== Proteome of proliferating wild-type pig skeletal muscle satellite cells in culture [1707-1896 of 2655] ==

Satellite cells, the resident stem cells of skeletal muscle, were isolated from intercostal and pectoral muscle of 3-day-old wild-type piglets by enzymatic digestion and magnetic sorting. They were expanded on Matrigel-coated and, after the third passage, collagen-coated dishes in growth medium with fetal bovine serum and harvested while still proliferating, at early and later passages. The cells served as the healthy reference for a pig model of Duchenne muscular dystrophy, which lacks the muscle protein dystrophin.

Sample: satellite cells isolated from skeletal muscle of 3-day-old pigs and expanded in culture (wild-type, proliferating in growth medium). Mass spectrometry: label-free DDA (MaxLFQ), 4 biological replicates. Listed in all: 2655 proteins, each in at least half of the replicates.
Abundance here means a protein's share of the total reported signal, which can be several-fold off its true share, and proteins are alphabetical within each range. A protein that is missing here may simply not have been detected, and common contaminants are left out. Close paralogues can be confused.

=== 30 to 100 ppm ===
id	name
DHDH	Trans-1,2-dihydrobenzene-1,2-diol dehydrogenase
ENG	Endoglin
FABP3	Fatty acid-binding protein, heart
GNAQ	Guanine nucleotide-binding protein G(q) subunit alpha
GUSB	Beta-glucuronidase
IMPA1	Inositol monophosphatase 1
NP_001116576.1	cathepsin Z precursor
NP_001124205.1	adenylosuccinate lyase
NP_001131100.1	growth factor receptor-bound protein 2
NP_001138314.1	NADH dehydrogenase [ubiquinone] 1 beta subcomplex subunit 8, mitochondrial
NP_001161119.2	elongation of very long chain fatty acids protein 1
NP_001229949.1	protein spinster homolog 1
NP_001230220.1	ras-related protein Rab-35
NP_001230343.1	nuclear inhibitor of protein phosphatase 1
NP_001230369.1	E3 UFM1-protein ligase 1
NP_001230477.1	polyadenylate-binding protein 2
NP_001230536.1	translin-associated protein X
NP_001230603.1	deoxynucleotidyltransferase terminal-interacting protein 2
NP_001230620.1	carboxypeptidase Q precursor
NP_001230624.1	transmembrane emp24 domain-containing protein 5 precursor
NP_001230759.1	enolase-phosphatase E1
NP_001231060.1	ferritin light chain
NP_001231140.1	kinesin-like protein KIF2A
NP_001231141.1	gap junction alpha-1 protein
NP_001231145.1	sorting nexin-6
NP_001231168.1	nuclear receptor-binding protein
NP_001231211.1	THUMP domain-containing protein 1
NP_001231481.1	ADP-ribosylation factor GTPase-activating protein 2
NP_001231497.1	oxidized purine nucleoside triphosphate hydrolase
NP_001231869.1	uroporphyrinogen decarboxylase
NP_001231871.1	replication protein A 32 kDa subunit
NP_001245315.1	DNA topoisomerase 2-beta
NP_999090.2	adhesion G protein-coupled receptor E5 precursor
RPL7L1	Large ribosomal subunit protein uL30
SLC2A1	Solute carrier family 2, facilitated glucose transporter member 1
SNRPE	Small nuclear ribonucleoprotein E
UCHL5	Ubiquitin carboxyl-terminal hydrolase isozyme L5
VAPB	Vesicle-associated membrane protein-associated protein B
XP_001925073.2	39S ribosomal protein L3, mitochondrial
XP_001925514.4	translocation protein SEC63 homolog isoform X1
XP_001926213.3	deoxyribose-phosphate aldolase isoform X1
XP_001926524.1	splicing factor 3B subunit 4
XP_001926970.1	mitochondrial import receptor subunit TOM20 homolog
XP_001927037.1	WD repeat-containing protein 61 isoform X1
XP_001927236.1	arginine and glutamate-rich protein 1
XP_001927809.4	polypeptide N-acetylgalactosaminyltransferase 2 isoform X1
XP_001929632.1	cell division cycle 5-like protein
XP_003121894.4	tRNA (guanine(37)-N1)-methyltransferase isoform X1
XP_003123248.1	mitochondrial import inner membrane translocase subunit TIM44
XP_003123372.1	
XP_003123394.3	methylthioribose-1-phosphate isomerase
XP_003124136.1	casein kinase I isoform X4
XP_003124756.2	E3 ubiquitin-protein ligase CHIP
XP_003125091.3	N-acetyl-D-glucosamine kinase isoform X1
XP_003125297.1	protein FAM98A
XP_003125412.1	splicing factor 3B subunit 6
XP_003126064.4	mitochondrial import receptor subunit TOM22 homolog
XP_003126994.1	V-type proton ATPase subunit d 1
XP_003127271.4	cleft lip and palate transmembrane protein 1
XP_003127319.1	glutamate-rich WD repeat-containing protein 1
XP_003127465.1	lysophospholipid acyltransferase 7 isoform X1
XP_003127849.1	ras-related GTP-binding protein C
XP_003128716.2	translation initiation factor eIF-2B subunit beta isoform X1
XP_003129271.1	mitotic spindle assembly checkpoint protein MAD2A
XP_003131429.1	cytochrome c oxidase assembly factor 3 homolog, mitochondrial
XP_003131600.1	calcium-binding and coiled-coil domain-containing protein 2
XP_003132409.3	protein BRICK1
XP_003133042.1	crk-like protein
XP_003134801.1	LSM8 homolog, U6 small nuclear RNA associated
XP_003353762.1	immediate early response 3-interacting protein 1
XP_003354039.2	lamin-B2
XP_003355849.1	DNA-directed RNA polymerase II subunit RPB3
XP_003356390.1	proteasome assembly chaperone 2
XP_003357238.3	protein phosphatase methylesterase 1
XP_003358728.2	60S ribosomal protein L22-like 1
XP_003480683.2	endothelial differentiation-related factor 1
XP_003482167.1	leukocyte elastase inhibitor
XP_003483226.1	mitochondrial carnitine/acylcarnitine carrier protein
XP_003483596.1	protein O-GlcNAcase isoform X1
XP_005654770.1	nicalin isoform X6
XP_005654962.1	coiled-coil domain-containing protein 124
XP_005655304.1	protein MEMO1 isoform X1
XP_005655941.1	platelet-activating factor acetylhydrolase IB subunit gamma isoform X2
XP_005656212.1	adenylate kinase 4, mitochondrial isoform X1
XP_005656575.2	G-rich sequence factor 1 isoform X2
XP_005657025.1	retinoid-inducible serine carboxypeptidase
XP_005661273.2	epidermal growth factor receptor substrate 15-like 1 isoform X16
XP_005661458.2	NADH dehydrogenase [ubiquinone] iron-sulfur protein 7, mitochondrial isoform X4
XP_005662253.1	serine/arginine repetitive matrix protein 2 isoform X2
XP_005663643.1	guanine nucleotide-binding protein G(k) subunit alpha isoform X1
XP_005664014.1	high mobility group protein HMGI-C isoform X2
XP_005664278.2	inhibitor of nuclear factor kappa-B kinase-interacting protein isoform X2
XP_005665101.1	SUZ domain-containing protein 1
XP_005665622.1	transmembrane protein 14C isoform X4
XP_005666097.1	DNA-directed RNA polymerases I and III subunit RPAC1 isoform X1
XP_005666250.1	C-type lectin domain family 14 member A
XP_005670640.1	translation initiation factor eIF-2B subunit alpha
XP_005672282.2	ATP-binding cassette sub-family B member 6, mitochondrial
XP_005672806.2	5-3 exoribonuclease 2
XP_005673406.2	transmembrane emp24 domain-containing protein 4 isoform X2
XP_005674023.1	sterol-4-alpha-carboxylate 3-dehydrogenase, decarboxylating isoform X1
XP_013837209.1	poly
XP_013837953.1	protein phosphatase 1 regulatory subunit 7 isoform X2
XP_013839399.2	rab3 GTPase-activating protein catalytic subunit
XP_013839854.1	ribosome biogenesis protein WDR12
XP_013839924.2	X-ray repair cross-complementing protein 5 isoform X3
XP_013840215.2	protein pelota homolog
XP_013840876.1	ubiquitin-conjugating enzyme E2 C
XP_013843461.1	ribosome biogenesis protein BOP1
XP_013844085.1	serpin B8 isoform X1
XP_013844665.1	ataxin-3 isoform X1
XP_013844819.1	3-hydroxybutyrate dehydrogenase type 2
XP_013848845.1	glucosamine 6-phosphate N-acetyltransferase isoform X1
XP_013849947.2	ubiquitin-conjugating enzyme E2 variant 3 isoform X1
XP_013851337.1	E3 SUMO-protein ligase RanBP2 isoform X5
XP_013851393.1	mitogen-activated protein kinase kinase kinase kinase 4 isoform X29
XP_013853074.1	partner of Y14 and mago isoform X2
XP_013853338.2	serine/threonine-protein kinase WNK1
XP_020919982.1	3(2),5-bisphosphate nucleotidase 1 isoform X4
XP_020920048.1	lamin-B receptor
XP_020920563.1	abl interactor 1 isoform X13
XP_020920649.1	ADP-sugar pyrophosphatase isoform X1
XP_020920722.1	presequence protease, mitochondrial isoform X3
XP_020920813.1	lambda-crystallin homolog isoform X2
XP_020921945.1	centromere protein V isoform X1
XP_020922027.1	monocarboxylate transporter 4
XP_020922412.1	E3 ubiquitin-protein ligase SMURF2 isoform X1
XP_020922674.1	SWI/SNF-related matrix-associated actin-dependent regulator of chromatin subfamily E member 1 isoform X1
XP_020922750.1	CDK5 regulatory subunit-associated protein 3
XP_020922772.1	ubiquitin-conjugating enzyme E2 Z
XP_020923167.1	nuclear fragile X mental retardation-interacting protein 2
XP_020923187.1	nucleoredoxin
XP_020923719.1	dual specificity mitogen-activated protein kinase kinase 3 isoform X6
XP_020925160.1	golgin subfamily A member 2 isoform X6
XP_020925544.1	DCN1-like protein 1 isoform X2
XP_020925602.1	translation initiation factor eIF-2B subunit epsilon
XP_020926604.1	trifunctional purine biosynthetic protein adenosine-3
XP_020926870.1	F-box-like/WD repeat-containing protein TBL1XR1 isoform X2
XP_020926912.1	uridine 5-monophosphate synthase
XP_020927440.1	lymphokine-activated killer T-cell-originated protein kinase isoform X1
XP_020927616.1	annexin A8 isoform X1
XP_020927920.1	utrophin isoform X4
XP_020928659.1	vinexin
XP_020928882.1	CDGSH iron-sulfur domain-containing protein 1
XP_020930779.1	disintegrin and metalloproteinase domain-containing protein 9 isoform X2
XP_020930861.1	mitogen-activated protein kinase kinase kinase MLT isoform X2
XP_020931395.1	cullin-3 isoform X1
XP_020931439.1	glycerol-3-phosphate dehydrogenase, mitochondrial isoform X3
XP_020932072.1	thymidylate kinase isoform X1
XP_020932355.1	cytoplasmic FMR1-interacting protein 2 isoform X2
XP_020932606.1	39S ribosomal protein S30, mitochondrial isoform X1
XP_020932802.1	triple functional domain protein isoform X3
XP_020933236.1	inosine triphosphate pyrophosphatase isoform X1
XP_020934480.1	exocyst complex component 4 isoform X1
XP_020934876.1	3-hydroxyisobutyrate dehydrogenase, mitochondrial
XP_020934881.1	NEDD8 ultimate buster 1 isoform X2
XP_020935200.1	long-chain-fatty-acid--CoA ligase 4 isoform X2
XP_020935811.1	probable ubiquitin carboxyl-terminal hydrolase FAF-X isoform X4
XP_020936710.1	dipeptidyl peptidase 2 isoform X1
XP_020938368.1	serine/threonine-protein phosphatase 6 regulatory subunit 3 isoform X14
XP_020938593.1	cleavage and polyadenylation specificity factor subunit 7 isoform X3
XP_020939372.1	nuclear factor 1 X-type isoform X9
XP_020939510.1	kinetochore protein Spc24
XP_020939697.1	E3 ubiquitin-protein ligase UHRF1
XP_020940681.1	treacle protein
XP_020941234.1	ubiquitin carboxyl-terminal hydrolase 7 isoform X1
XP_020941974.1	tyrosine-protein kinase BAZ1B
XP_020942753.1	condensin complex subunit 2 isoform X2
XP_020943509.1	ribonucleoside-diphosphate reductase subunit M2
XP_020943707.1	ataxin-2-like protein isoform X11
XP_020944672.1	nudC domain-containing protein 1 isoform X1
XP_020946015.1	activating signal cointegrator 1 complex subunit 3 isoform X1
XP_020946863.1	ADP-ribosylation factor-like protein 1 isoform X1
XP_020947045.1	ataxin-10 isoform X3
XP_020947226.1	transmembrane protein 263
XP_020948512.1	SWI/SNF complex subunit SMARCC2 isoform X11
XP_020949383.1	ubiquitin carboxyl-terminal hydrolase 10 isoform X1
XP_020949451.1	exosome complex component MTR3
XP_020949568.1	anamorsin
XP_020950890.1	leucine-rich repeat-containing protein 47
XP_020951188.1	UDP-glucose 4-epimerase
XP_020951323.1	dnaJ homolog subfamily C member 8 isoform X2
XP_020952292.1	glutathione peroxidase 7
XP_020953965.1	lactadherin isoform X2
XP_020954219.1	ras-related protein Rab-23
XP_020954563.1	signal peptidase complex catalytic subunit SEC11A
XP_020954902.1	apoptotic chromatin condensation inducer in the nucleus isoform X4
XP_020955548.1	striatin-3 isoform X5
XP_020956283.1	39S ribosomal protein L1, mitochondrial isoform X5
XP_020956996.1	transmembrane protein 165 isoform X2